**Eukaryotic translation initiation factor 3 subunit G (EIF3G) in Bos taurus**

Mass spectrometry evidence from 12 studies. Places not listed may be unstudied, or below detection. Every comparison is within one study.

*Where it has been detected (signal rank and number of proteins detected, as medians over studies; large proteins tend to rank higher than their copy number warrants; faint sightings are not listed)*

myoblasts: rank 470 of 4800 (1 study)
testis: rank 1000 of 4400 (1 study)
MDBK cells: rank 1000 of 3100 (1 study)
blastocyst: rank 880 of 2200 (2 studies, 860 to 900)
MDBK cells (Bos taurus with Caprine alphaherpesvirus 1): rank 1100 of 3100 (1 study)
granulosa cells: rank 1300 of 4100 (1 study)
rumen epithelium: rank 1200 of 3000 (1 study)
kidney: rank 1700 of 5200 (1 study)
anterior pituitary: rank 1400 of 3800 (1 study)
cumulus cells: rank 1100 of 2100 (1 study)
corpus luteum: rank 1000 of 1700 (1 study)
8-12 cell embryo: rank 1100 of 1600 (1 study)
submandibular gland: rank 1900 of 3100 (1 study)

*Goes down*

primary bovine myoblast lines derived from skeletal muscle and expanded in culture | conventional differentiation medium vs undifferentiated myoblasts in myoblast medium | 1.6x (n=2)